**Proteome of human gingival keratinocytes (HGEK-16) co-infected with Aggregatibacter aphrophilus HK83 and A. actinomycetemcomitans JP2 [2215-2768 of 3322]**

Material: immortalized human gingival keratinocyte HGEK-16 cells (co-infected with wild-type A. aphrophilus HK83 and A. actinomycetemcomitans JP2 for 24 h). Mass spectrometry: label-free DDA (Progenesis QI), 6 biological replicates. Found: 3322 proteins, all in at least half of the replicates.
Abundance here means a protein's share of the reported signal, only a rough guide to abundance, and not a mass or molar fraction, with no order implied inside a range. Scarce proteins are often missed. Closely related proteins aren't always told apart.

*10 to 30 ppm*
AACS (Acetoacetyl-CoA synthetase); AAMP (Angio-associated migratory cell protein); AAR2 (Protein AAR2 homolog); AASDHPPT (L-aminoadipate-semialdehyde dehydrogenase-phosphopantetheinyl transferase); ABCF2 (ATP-binding cassette sub-family F member 2); ABCF3 (ATP-binding cassette sub-family F member 3); ABRAXAS2 (BRISC complex subunit Abraxas 2); ACACA/ACACB (Acetyl-CoA carboxylase 1); ackA (Acetate kinase) from Aggregatibacter actinomycetemcomitans; ACOT13 (Acyl-coenzyme A thioesterase 13); ACP2 (Lysosomal acid phosphatase); ACSF2 (Medium-chain acyl-CoA ligase ACSF2, mitochondrial); ACSL4 (Long-chain-fatty-acid--CoA ligase 4); ACT75_00630 (Flavodoxin) from Aggregatibacter actinomycetemcomitans; ACT75_01210 (Dihydrolipoyl dehydrogenase) from Aggregatibacter aphrophilus; ACT75_04410 (Fructose-bisphosphate aldolase) from Aggregatibacter actinomycetemcomitans; ACT75_04915 (HemX protein) from Aggregatibacter actinomycetemcomitans; ACT75_05105 (Universal stress protein) from Aggregatibacter actinomycetemcomitans; ACT75_05245 (Iron ABC transporter substrate-binding protein) from Aggregatibacter actinomycetemcomitans.
ACT75_10240 (Thioredoxin reductase) from Aggregatibacter actinomycetemcomitans; ACT75_10675 (PTS glucose transporter subunit IIA) from Aggregatibacter actinomycetemcomitans; ADAM10 (Disintegrin and metalloproteinase domain-containing protein 10); ADAM9 (Disintegrin and metalloproteinase domain-containing protein 9); ADD1 (Alpha-adducin); ADJ80_02880 (Peptidyl-prolyl cis-trans isomerase) from Aggregatibacter aphrophilus; ADJ80_04650 (Superoxide dismutase) from Aggregatibacter aphrophilus; ADJ80_06335 (30S ribosomal protein S1) from Aggregatibacter aphrophilus; ADJ80_06680 (Putrescine-binding periplasmic protein) from Aggregatibacter aphrophilus; ADJ80_07040 (Uncharacterized protein) from Aggregatibacter aphrophilus; ADJ80_09645 (Protease) from Aggregatibacter actinomycetemcomitans; ADNP (Activity-dependent neuroprotector homeobox protein); ADSL (Adenylosuccinate lyase); AFDN (Afadin); AGA (N(4)-(beta-N-acetylglucosaminyl)-L-asparaginase); AGL (Glycogen debranching enzyme); AHCTF1 (Protein ELYS); AHCYL1 (S-adenosylhomocysteine hydrolase-like protein 1); AK6 (Adenylate kinase isoenzyme 6).
AKAP8L (A-kinase anchor protein 8-like); AKR1B1 (Aldo-keto reductase family 1 member B1); ANKLE2 (Ankyrin repeat and LEM domain-containing protein 2); ANKRD17 (Ankyrin repeat domain-containing protein 17); AP1G1 (AP-1 complex subunit gamma-1); AP2A2 (AP-2 complex subunit alpha-2); AP3M1 (AP-3 complex subunit mu-1); APOO (MICOS complex subunit MIC26); APOOL (MICOS complex subunit MIC27); ARF5 (ADP-ribosylation factor 5); ARFIP2 (Arfaptin-2); ARGLU1 (Arginine and glutamate-rich protein 1); ARHGEF2 (Rho guanine nucleotide exchange factor 2); ARHGEF7 (Rho guanine nucleotide exchange factor 7); ARL2BP (ADP-ribosylation factor-like protein 2-binding protein); ARL6IP5 (PRA1 family protein 3); ARPC3 (Actin-related protein 2/3 complex subunit 3); ASL (Argininosuccinate lyase); ATP2B1 (Plasma membrane calcium-transporting ATPase 1).
ATP6AP1 (V-type proton ATPase subunit S1); atpF (ATP synthase subunit b) from Aggregatibacter actinomycetemcomitans; ATXN10 (Ataxin-10); ATXN3 (Ataxin-3); AUP1 (Lipid droplet-regulating VLDL assembly factor AUP1); BAG6 (Large proline-rich protein BAG6); BAIAP2L1 (BAR/IMD domain-containing adapter protein 2-like 1); BOLA1 (BolA-like protein 1); BRD4 (Bromodomain-containing protein 4); BYSL (Bystin); C1D (Nuclear nucleic acid-binding protein C1D); C5orf51 (UPF0600 protein C5orf51); CARS2 (Probable cysteine--tRNA ligase, mitochondrial); CASP4 (Caspase-4); CBR3 (Carbonyl reductase [NADPH] 3); CBWD2 (COBW domain-containing protein 2); CCDC43 (Coiled-coil domain-containing protein 43); CCDC50 (Coiled-coil domain-containing protein 50); CDC123 (Translation initiation factor eIF2 assembly protein).
CDC34 (Ubiquitin-conjugating enzyme E2 R1); CDC42BPB (Serine/threonine-protein kinase MRCK beta); CDK11A/CDK11B (Cyclin-dependent kinase 11A); CDK12 (Cyclin-dependent kinase 12); CDK4 (Cyclin-dependent kinase 4); CDK6 (Cyclin-dependent kinase 6); CDK9 (Cyclin-dependent kinase 9); CDKN2AIPNL (CDKN2AIP N-terminal-like protein); CERS6 (Ceramide synthase 6); CETN2 (Centrin-2); CFDP1 (Craniofacial development protein 1); CHMP2A (Charged multivesicular body protein 2a); CHMP2B (Charged multivesicular body protein 2b); CHP1 (Calcineurin B homologous protein 1); CIAO1 (Probable cytosolic iron-sulfur protein assembly protein CIAO1); CIAO2B (Cytosolic iron-sulfur assembly component 2B); CKAP2 (Cytoskeleton-associated protein 2); CKS2 (Cyclin-dependent kinases regulatory subunit 2); CLUH (Clustered mitochondria protein homolog).
CMBL (Carboxymethylenebutenolidase homolog); CNOT3 (CCR4-NOT transcription complex subunit 3); COMMD9 (COMM domain-containing protein 9); COPS6 (COP9 signalosome complex subunit 6); CORO1A (Coronin-1A); CPSF7 (Cleavage and polyadenylation specificity factor subunit 7); CPT1A (Carnitine O-palmitoyltransferase 1, liver isoform); CPT2 (Carnitine O-palmitoyltransferase 2, mitochondrial); CRNKL1 (Crooked neck-like protein 1); CSK (Tyrosine-protein kinase CSK); CSNK1D (Casein kinase I isoform delta); CSRP2 (Cysteine and glycine-rich protein 2); CTNNBL1 (Beta-catenin-like protein 1); CUSTOS (Protein CUSTOS); CWC15 (Spliceosome-associated protein CWC15 homolog); CYP51A1 (Lanosterol 14-alpha demethylase); DCK (Deoxycytidine kinase); DCPS (m7GpppX diphosphatase); DCTN3 (Dynactin subunit 3).
DDX10 (Probable ATP-dependent RNA helicase DDX10); DDX20 (Probable ATP-dependent RNA helicase DDX20); DDX23 (Probable ATP-dependent RNA helicase DDX23); DDX24 (ATP-dependent RNA helicase DDX24); DDX3Y (ATP-dependent RNA helicase DDX3Y); DDX54 (ATP-dependent RNA helicase DDX54); DHTKD1 (2-oxoadipate dehydrogenase complex component E1); DHX29 (ATP-dependent RNA helicase DHX29); DHX36 (ATP-dependent DNA/RNA helicase DHX36); DIMT1 (Dimethyladenosine transferase); DIP2B (Disco-interacting protein 2 homolog B); DKC1 (H/ACA ribonucleoprotein complex subunit DKC1); DNAJB12 (DnaJ homolog subfamily B member 12); DNAJB2 (DnaJ homolog subfamily B member 2); DNAJC13 (DnaJ homolog subfamily C member 13); DNAJC2 (DnaJ homolog subfamily C member 2); DNMT1 (DNA (cytosine-5)-methyltransferase 1); DNPEP (Aspartyl aminopeptidase); DOCK7 (Dedicator of cytokinesis protein 7).
DPP9 (Dipeptidyl peptidase 9); DPV99_10560 (DUF541 domain-containing protein) from Aggregatibacter aphrophilus; DSC1 (Desmocollin-1); DTX3L (E3 ubiquitin-protein ligase DTX3L); DVL2 (Segment polarity protein dishevelled homolog DVL-2); DYNC1LI1 (Cytoplasmic dynein 1 light intermediate chain 1); ECE1 (Endothelin-converting enzyme 1); ECHDC1 (Ethylmalonyl-CoA decarboxylase); EHBP1 (EH domain-binding protein 1); EIF2B1 (Translation initiation factor eIF-2B subunit alpha); EIPR1 (EARP and GARP complex-interacting protein 1); EMC7 (Endoplasmic reticulum membrane protein complex subunit 7); EMC8 (ER membrane protein complex subunit 8); EML2 (Echinoderm microtubule-associated protein-like 2); EML4 (Echinoderm microtubule-associated protein-like 4); ENO3 (Beta-enolase); EPHX1 (Epoxide hydrolase 1); ERC1 (ELKS/Rab6-interacting/CAST family member 1); ERMP1 (Endoplasmic reticulum metallopeptidase 1).
ESYT2 (Extended synaptotagmin-2); EVPL (Envoplakin); EXOC4 (Exocyst complex component 4); EXOSC4 (Exosome complex component RRP41); FADD (FAS-associated death domain protein); FAH (Fumarylacetoacetase); FAM177A1 (Protein FAM177A1); FAM3C (Protein FAM3C); FAM50A (Protein FAM50A); FAR1 (Fatty acyl-CoA reductase 1); FBXL18 (F-box/LRR-repeat protein 18); FECH (Ferrochelatase, mitochondrial); FHL3 (Four and a half LIM domains protein 3); FLG2 (Filaggrin-2); FLNC (Filamin-C); FLYWCH2 (FLYWCH family member 2); FMR1 (Fragile X messenger ribonucleoprotein 1); FNDC3A (Fibronectin type-III domain-containing protein 3A); FNTA (Protein farnesyltransferase/geranylgeranyltransferase type-1 subunit alpha).
FOXK1 (Forkhead box protein K1); FOXRED1 (FAD-dependent oxidoreductase domain-containing protein 1); frr (Ribosome-recycling factor) from Aggregatibacter actinomycetemcomitans; FTO (Alpha-ketoglutarate-dependent dioxygenase FTO); ftsZ (Cell division protein FtsZ) from Aggregatibacter actinomycetemcomitans; FXR2 (RNA-binding protein FXR2); GAA (Lysosomal alpha-glucosidase); GALK1 (Galactokinase); GALNT6 (Polypeptide N-acetylgalactosaminyltransferase 6); GAR1 (H/ACA ribonucleoprotein complex subunit 1); GATAD2B (Transcriptional repressor p66-beta); GBE1 (1,4-alpha-glucan-branching enzyme); GCA (Grancalcin); GCLM (Glutamate--cysteine ligase regulatory subunit); GEMIN4 (Gem-associated protein 4); GFUS (GDP-L-fucose synthase); GLA (Alpha-galactosidase A); GLG1/DNAH5 (Golgi apparatus protein 1); GMPPA (Mannose-1-phosphate guanylyltransferase regulatory subunit alpha).
GNB4 (Guanine nucleotide-binding protein subunit beta-4); GNG5 (Guanine nucleotide-binding protein G(I)/G(S)/G(O) subunit gamma-5); GNL1 (Guanine nucleotide-binding protein-like 1); GOLIM4 (Golgi integral membrane protein 4); GOLM1 (Golgi membrane protein 1); GPATCH4 (G patch domain-containing protein 4); GPHN (Gephyrin); GPKOW (G-patch domain and KOW motifs-containing protein); GPR107 (Protein GPR107); GPX8 (Probable glutathione peroxidase 8); GRN (Progranulin); grpE (Protein GrpE) from Aggregatibacter actinomycetemcomitans; GTF2B (Transcription initiation factor IIB); GTF2F2 (General transcription factor IIF subunit 2); H2AC21 (Histone H2A type 2-B); HCCS (Holocytochrome c-type synthase); HDDC2 (5'-deoxynucleotidase HDDC2); HDGFL3 (Hepatoma-derived growth factor-related protein 3); HEXIM1 (Protein HEXIM1).
HLA-F (HLA class I histocompatibility antigen, alpha chain F); HMBS (Porphobilinogen deaminase); HNRNPCL1/HNRNPCL3/HNRNPCL4 (Heterogeneous nuclear ribonucleoprotein C-like 1); HNRNPLL (Heterogeneous nuclear ribonucleoprotein L-like); HOOK1 (Protein Hook homolog 1); HOOK3 (Protein Hook homolog 3); HPCAL1 (Hippocalcin-like protein 1); HRAS (GTPase HRas); HRNR (Hornerin); HTATIP2 (Protein HTATIP2); htpG (Chaperone protein HtpG) from Aggregatibacter actinomycetemcomitans; HTRA2 (Serine protease HTRA2, mitochondrial); IAH1 (Isoamyl acetate-hydrolyzing esterase 1 homolog); IFIH1 (Interferon-induced helicase C domain-containing protein 1); IKBKG (NF-kappa-B essential modulator); IL1A (Interleukin-1 alpha); IL1B (Interleukin-1 beta); ILKAP (Integrin-linked kinase-associated serine/threonine phosphatase 2C); INF2 (Inverted formin-2).
IPO11 (Importin-11); IRGQ (Immunity-related GTPase family Q protein); iscS (Cysteine desulfurase IscS) from Aggregatibacter actinomycetemcomitans; ITCH (E3 ubiquitin-protein ligase Itchy homolog); ITPK1 (Inositol-tetrakisphosphate 1-kinase); IWS1 (Protein IWS1 homolog); JUN (Transcription factor Jun); KDELC2 (KDEL motif-containing protein 2); KDM1A (Lysine-specific histone demethylase 1A); KDSR (3-ketodihydrosphingosine reductase); KIAA1217 (Sickle tail protein homolog); KIF2A (Kinesin-like protein KIF2A); KIF2C (Kinesin-like protein KIF2C); KPNA4 (Importin subunit alpha-3); KRR1 (KRR1 small subunit processome component homolog); KRT4 (Keratin, type II cytoskeletal 4); KRT73/KRT74 (Keratin, type II cytoskeletal 73); LAMA5 (Laminin subunit alpha-5); LAMTOR2 (Ragulator complex protein LAMTOR2).
LANCL2 (LanC-like protein 2); LARP4 (La-related protein 4); LARP4B (La-related protein 4B); LARP7 (La-related protein 7); LBR (Delta(14)-sterol reductase LBR); LEMD2 (LEM domain-containing protein 2); LLGL1 (Lethal(2) giant larvae protein homolog 1); LNPEP (Leucyl-cystinyl aminopeptidase); LPCAT2 (Lysophosphatidylcholine acyltransferase 2); LRBA (Lipopolysaccharide-responsive and beige-like anchor protein); LRRC40 (Leucine-rich repeat-containing protein 40); LSR (Lipolysis-stimulated lipoprotein receptor); LUC7L3 (Luc7-like protein 3); LYAR (Cell growth-regulating nucleolar protein); LZTFL1 (Leucine zipper transcription factor-like protein 1); MAD2L1 (Mitotic spindle assembly checkpoint protein MAD2A); MAGT1 (Dolichyl-diphosphooligosaccharide--protein glycosyltransferase subunit MAGT1); MAIP1 (m-AAA protease-interacting protein 1, mitochondrial); MAOA (Amine oxidase [flavin-containing] A).
MAP2K3 (Dual specificity mitogen-activated protein kinase kinase 3); MAP7 (Ensconsin); MARK2 (Serine/threonine-protein kinase MARK2); MASTL (Serine/threonine-protein kinase greatwall); MBNL1 (Muscleblind-like protein 1); MCAM (Cell surface glycoprotein MUC18); MEMO1 (Protein MEMO1); METTL3 (N(6)-adenosine-methyltransferase catalytic subunit METTL3); MINK1 (Misshapen-like kinase 1); MMP9 (Matrix metalloproteinase-9); MMS19 (MMS19 nucleotide excision repair protein homolog); MOCS2 (Molybdopterin synthase sulfur carrier subunit); MORF4L1 (Mortality factor 4-like protein 1); MPI (Mannose-6-phosphate isomerase); MPRIP (Myosin phosphatase Rho-interacting protein); MPST (3-mercaptopyruvate sulfurtransferase); MRE11 (Double-strand break repair protein MRE11); MRPL11 (Large ribosomal subunit protein uL11m); MRPL24 (Large ribosomal subunit protein uL24m).
MRPL28 (Large ribosomal subunit protein bL28m); MRPL30 (Large ribosomal subunit protein uL30m); MRPL38 (Large ribosomal subunit protein mL38); MRPL43 (Large ribosomal subunit protein mL43); MRPL47 (Large ribosomal subunit protein uL29m); MRPL54 (Large ribosomal subunit protein mL54); MRPL9 (Large ribosomal subunit protein bL9m); MRPS14 (Small ribosomal subunit protein uS14m); MRPS23 (Small ribosomal subunit protein mS23); MRPS35 (Small ribosomal subunit protein mS35); MRPS7 (Small ribosomal subunit protein uS7m); MSH2 (DNA mismatch repair protein Msh2); MSH6 (DNA mismatch repair protein Msh6); MTCH1 (Mitochondrial carrier homolog 1); MX2 (Interferon-induced GTP-binding protein Mx2); MYO18A (Unconventional myosin-XVIIIa); N4BP1 (NEDD4-binding protein 1); NARS (Asparagine--tRNA ligase, cytoplasmic); NDFIP2 (NEDD4 family-interacting protein 2).
NDUFA6 (NADH dehydrogenase [ubiquinone] 1 alpha subcomplex subunit 6); NDUFA7 (NADH dehydrogenase [ubiquinone] 1 alpha subcomplex subunit 7); NDUFV1 (NADH dehydrogenase [ubiquinone] flavoprotein 1, mitochondrial); NEDD4L (E3 ubiquitin-protein ligase NEDD4-like); NEK9 (Serine/threonine-protein kinase Nek9); NFKB2 (Nuclear factor NF-kappa-B p100 subunit); NFU1 (NFU1 iron-sulfur cluster scaffold homolog, mitochondrial); NHERF2 (Na(+)/H(+) exchange regulatory cofactor NHE-RF2); NHLRC2 (NHL repeat-containing protein 2); NIP7 (60S ribosome subunit biogenesis protein NIP7 homolog); NIT1 (Deaminated glutathione amidase); NLE1 (Notchless protein homolog 1); NNMT (Nicotinamide N-methyltransferase); NOB1 (RNA-binding protein NOB1); NOL10 (Nucleolar protein 10); NOL7 (Nucleolar protein 7); NSA2 (Ribosome biogenesis protein NSA2 homolog); NUBP1 (Cytosolic Fe-S cluster assembly factor NUBP1); NUDCD3 (NudC domain-containing protein 3).
NUDT16L1 (Tudor-interacting repair regulator protein); NUDT2 (Bis(5'-nucleosyl)-tetraphosphatase [asymmetrical]); NUP214 (Nuclear pore complex protein Nup214); NUP58 (Nucleoporin p58/p45); NUP88 (Nuclear pore complex protein Nup88); NXF1 (Nuclear RNA export factor 1); OGFR (Opioid growth factor receptor); OSBPL3 (Oxysterol-binding protein-related protein 3); OSBPL8 (Oxysterol-binding protein-related protein 8); OSGEP (tRNA N6-adenosine threonylcarbamoyltransferase); OTULIN (Ubiquitin thioesterase otulin); OXA1L (Mitochondrial inner membrane protein OXA1L); PACSIN2 (Protein kinase C and casein kinase substrate in neurons protein 2); PAF1 (RNA polymerase II-associated factor 1 homolog); PAPOLA (Poly(A) polymerase alpha); PARP14 (Protein mono-ADP-ribosyltransferase PARP14); PAXX (Protein PAXX); PBK (Lymphokine-activated killer T-cell-originated protein kinase); PDCD11 (Protein RRP5 homolog).
PDCL3 (Phosducin-like protein 3); PDE12 (2',5'-phosphodiesterase 12); PDS5B (Sister chromatid cohesion protein PDS5 homolog B); PES1 (Pescadillo homolog); PEX19 (Peroxisomal biogenesis factor 19); PIGS (GPI-anchor transamidase component PIGS); PIP4K2C (Phosphatidylinositol 5-phosphate 4-kinase type-2 gamma); PLCG1 (1-phosphatidylinositol 4,5-bisphosphate phosphodiesterase gamma-1); PLOD2 (Procollagen-lysine,2-oxoglutarate 5-dioxygenase 2); PLPBP (Pyridoxal phosphate homeostasis protein); PLXNB2 (Plexin-B2); POLDIP3 (Polymerase delta-interacting protein 3); ppa (Inorganic pyrophosphatase) from Aggregatibacter actinomycetemcomitans; PPAN (Suppressor of SWI4 1 homolog); PPCS (Phosphopantothenate--cysteine ligase); PPM1F (Protein phosphatase 1F); PPP6R1 (Serine/threonine-protein phosphatase 6 regulatory subunit 1); PREB (Prolactin regulatory element-binding protein); PRKAA1 (5'-AMP-activated protein kinase catalytic subunit alpha-1).
PRKACA/PRKACB (cAMP-dependent protein kinase catalytic subunit alpha); PRPF4B (Serine/threonine-protein kinase PRP4 homolog); PRPS1 (Ribose-phosphate pyrophosphokinase 1); PRRC2A (Protein PRRC2A); PSEN1 (Presenilin-1); PTCD3 (Small ribosomal subunit protein mS39); PTER (N-acetyltaurine hydrolase); PTGES2 (Prostaglandin E synthase 2); PTPN6 (Tyrosine-protein phosphatase non-receptor type 6); ptsH (HPr family phosphocarrier protein) from Aggregatibacter aphrophilus; PUM3 (Pumilio homolog 3); PURA (Transcriptional activator protein Pur-alpha); PUS7 (Pseudouridylate synthase 7 homolog); PXDN (Peroxidasin homolog); RAB23 (Ras-related protein Rab-23); RAB3GAP1 (Rab3 GTPase-activating protein catalytic subunit); RAB5B (Ras-related protein Rab-5B); RABEP1 (Rab GTPase-binding effector protein 1); RANBP3 (Ran-binding protein 3).
RAP2B (Ras-related protein Rap-2b); RBM10 (RNA-binding protein 10); RBM26 (RNA-binding protein 26); RBM28 (RNA-binding protein 28); RBM3 (RNA-binding protein 3); RBP1 (Retinol-binding protein 1); RBX1 (E3 ubiquitin-protein ligase RBX1); RCL1 (RNA 3'-terminal phosphate cyclase-like protein); RCOR3 (REST corepressor 3); RER1 (Protein RER1); RETREG3 (Reticulophagy regulator 3); RFC3 (Replication factor C subunit 3); RGPD5/RGPD8 (RANBP2-like and GRIP domain-containing protein 5/6); RHEB (GTP-binding protein Rheb); RHOT2 (Mitochondrial Rho GTPase 2); ribH (6,7-dimethyl-8-ribityllumazine synthase) from Aggregatibacter actinomycetemcomitans; RIC8A (Chaperone Ric-8A); RIOK1 (Serine/threonine-protein kinase RIO1); RIPK1 (Receptor-interacting serine/threonine-protein kinase 1).
RMDN3 (Regulator of microtubule dynamics protein 3); RNF126 (E3 ubiquitin-protein ligase RNF126); RNF20 (E3 ubiquitin-protein ligase BRE1A); RNMT (mRNA cap guanine-N(7) methyltransferase); RNPS1 (RNA-binding protein with serine-rich domain 1); RO04_02570 (30S ribosomal protein S1) from Aggregatibacter actinomycetemcomitans; RO60 (RNA-binding protein RO60); ROCK1 (Rho-associated protein kinase 1); ROCK2 (Rho-associated protein kinase 2); RP2 (Protein XRP2); rplB (50S ribosomal protein L2) from Aggregatibacter aphrophilus; rplQ (50S ribosomal protein L17) from Aggregatibacter aphrophilus; rplS (50S ribosomal protein L19) from Aggregatibacter aphrophilus; rplT (50S ribosomal protein L20) from Aggregatibacter actinomycetemcomitans; rplU (50S ribosomal protein L21) from Aggregatibacter aphrophilus; rpmC (50S ribosomal protein L29) from Aggregatibacter aphrophilus; rpoA (DNA-directed RNA polymerase subunit alpha) from Aggregatibacter actinomycetemcomitans; rpoC (DNA-directed RNA polymerase subunit beta') from Aggregatibacter actinomycetemcomitans; RPS6KA3 (Ribosomal protein S6 kinase alpha-3).
rpsB (30S ribosomal protein S2) from Aggregatibacter actinomycetemcomitans; rpsD (30S ribosomal protein S4) from Aggregatibacter aphrophilus; rpsJ (30S ribosomal protein S10) from Aggregatibacter aphrophilus; rpsM (30S ribosomal protein S13) from Aggregatibacter actinomycetemcomitans; rpsO (30S ribosomal protein S15) from Aggregatibacter actinomycetemcomitans; rpsR (30S ribosomal protein S18) from Aggregatibacter aphrophilus; RRP1 (Ribosomal RNA processing protein 1 homolog A); RRP1B (Ribosomal RNA processing protein 1 homolog B); RSRC2 (Arginine/serine-rich coiled-coil protein 2); RTCA (RNA 3'-terminal phosphate cyclase); RTF1 (RNA polymerase-associated protein RTF1 homolog); RTF2 (Replication termination factor 2); S100A7 (Protein S100-A7); S100P (Protein S100-P); SAMHD1 (Deoxynucleoside triphosphate triphosphohydrolase SAMHD1); SARS2 (Serine--tRNA ligase, mitochondrial); SART1 (U4/U6.U5 tri-snRNP-associated protein 1); SCAF4 (Splicing factor, arginine/serine-rich 15); SCAMP1 (Secretory carrier-associated membrane protein 1).
SCC1398_0205080 (Putrescine-binding periplasmic protein) from Aggregatibacter actinomycetemcomitans; SCC1398_0205965 (Pyruvate formate-lyase) from Aggregatibacter actinomycetemcomitans; SCC1398_0206600 (Ferritin) from Aggregatibacter actinomycetemcomitans; SCYL1 (N-terminal kinase-like protein); SDAD1 (Protein SDA1 homolog); SEC24B (Protein transport protein Sec24B); SEC62 (Translocation protein SEC62); SEPTIN6 (Septin-6); SERINC1 (Serine incorporator 1); SETD7 (Histone-lysine N-methyltransferase SETD7); SH3GLB2 (Endophilin-B2); SIRPA/SIRPG (Tyrosine-protein phosphatase non-receptor type substrate 1); SLC12A4 (Solute carrier family 12 member 4); SLC25A12 (Calcium-binding mitochondrial carrier protein Aralar1); SLC35B2 (Adenosine 3'-phospho 5'-phosphosulfate transporter 1); SLC38A1 (Sodium-coupled neutral amino acid symporter 1); SLC44A1 (Choline transporter-like protein 1); SLC6A15 (Sodium-dependent neutral amino acid transporter B(0)AT2); SLFN5 (Schlafen family member 5).
SNF8 (Vacuolar-sorting protein SNF8); SNRPE (Small nuclear ribonucleoprotein E); SOAT1 (Sterol O-acyltransferase 1); SOWAHC (Ankyrin repeat domain-containing protein SOWAHC); SP100 (Nuclear autoantigen Sp-100); SPAG7 (Sperm-associated antigen 7); SPART (Spartin); SPECC1 (Cytospin-B); SPECC1L (Cytospin-A); SPINT2 (Kunitz-type protease inhibitor 2); SPR (Sepiapterin reductase); SPTBN2 (Spectrin beta chain, non-erythrocytic 2); SRA1 (Steroid receptor RNA activator 1); SSH3 (Protein phosphatase Slingshot homolog 3); STAMBP (STAM-binding protein); STARD10 (START domain-containing protein 10); STAT6 (Signal transducer and activator of transcription 6); STK10 (Serine/threonine-protein kinase 10); STK3 (Serine/threonine-protein kinase 3).
STUB1 (E3 ubiquitin-protein ligase CHIP); STX4 (Syntaxin-4); STXBP2 (Syntaxin-binding protein 2); SYMPK (Symplekin); SYNE2 (Nesprin-2); TACC1 (Transforming acidic coiled-coil-containing protein 1); tal (Transaldolase) from Aggregatibacter actinomycetemcomitans; TARS2 (Threonine--tRNA ligase, mitochondrial); TBC1D15 (TBC1 domain family member 15); TBC1D5 (TBC1 domain family member 5); TBCD (Tubulin-specific chaperone D); TBL2 (Transducin beta-like protein 2); TBRG4 (FAST kinase domain-containing protein 4); TFIP11 (Tuftelin-interacting protein 11); THEM6 (Protein THEM6); THOC6 (THO complex subunit 6); THYN1 (Thymocyte nuclear protein 1); TIAL1 (Nucleolysin TIAR); tig (Trigger factor) from Aggregatibacter actinomycetemcomitans.
TIMM8B (Mitochondrial import inner membrane translocase subunit Tim8 B); TIMMDC1 (Complex I assembly factor TIMMDC1, mitochondrial); TJAP1 (Tight junction-associated protein 1); TLN2 (Talin-2); TMED1 (Transmembrane emp24 domain-containing protein 1); TMED4 (Transmembrane emp24 domain-containing protein 4); TMEM106B (Transmembrane protein 106B); TMEM209 (Transmembrane protein 209); TMEM40 (Transmembrane protein 40); TMEM87A/TOGARAM2 (Transmembrane protein 87A); TMTC3 (Protein O-mannosyl-transferase TMTC3); TNIP1 (TNFAIP3-interacting protein 1); TNPO2 (Transportin-2); TOR1A (Torsin-1A); TP53I3 (Quinone oxidoreductase PIG3); TPBG (Trophoblast glycoprotein); tpiA (Triosephosphate isomerase) from Aggregatibacter aphrophilus; TPMT (Thiopurine S-methyltransferase); TPP1 (Tripeptidyl-peptidase 1).
TPX2 (Targeting protein for Xklp2); TRIM21 (E3 ubiquitin-protein ligase TRIM21); TRIM32 (E3 ubiquitin-protein ligase TRIM32); TRIP11 (Thyroid receptor-interacting protein 11); TRIP12 (E3 ubiquitin-protein ligase TRIP12); TRMT1 (tRNA (guanine(26)-N(2))-dimethyltransferase); TRMT1L (tRNA (guanine(27)-N(2))-dimethyltransferase); TSNAX (Translin-associated protein X); TSR1 (Pre-rRNA-processing protein TSR1 homolog); TSTD1 (Thiosulfate:glutathione sulfurtransferase); TWF2 (Twinfilin-2); UAP1L1 (UDP-N-acetylhexosamine pyrophosphorylase-like protein 1); UBA3 (NEDD8-activating enzyme E1 catalytic subunit); UBA5 (Ubiquitin-like modifier-activating enzyme 5); UBLCP1 (Ubiquitin-like domain-containing CTD phosphatase 1); UBQLN2 (Ubiquilin-2); UBR7 (Putative E3 ubiquitin-protein ligase UBR7); UFC1 (Ubiquitin-fold modifier-conjugating enzyme 1); USP15 (Ubiquitin carboxyl-terminal hydrolase 15).
USP24 (Ubiquitin carboxyl-terminal hydrolase 24); USP39 (U4/U6.U5 tri-snRNP-associated protein 2); USP9X (Ubiquitin carboxyl-terminal hydrolase 9X); UTP14A (U3 small nucleolar RNA-associated protein 14 homolog A); WBP4 (WW domain-binding protein 4); WDHD1 (WD repeat and HMG-box DNA-binding protein 1); WDR36 (WD repeat-containing protein 36); WDR55 (WD repeat-containing protein 55); WDR74 (WD repeat-containing protein 74); WRNIP1 (ATPase WRNIP1); XPO7 (Exportin-7); XPOT (Exportin-T); XRCC1 (DNA repair protein XRCC1); YIPF3 (Protein YIPF3); YLPM1 (YLP motif-containing protein 1); YY1 (Transcriptional repressor protein YY1); ZC3H11A (Zinc finger CCCH domain-containing protein 11A); ZC3H14 (Zinc finger CCCH domain-containing protein 14); ZC3H4 (Zinc finger CCCH domain-containing protein 4).
ZCCHC8 (Zinc finger CCHC domain-containing protein 8); ZFYVE19 (Abscission/NoCut checkpoint regulator); ZNF638 (Zinc finger protein 638).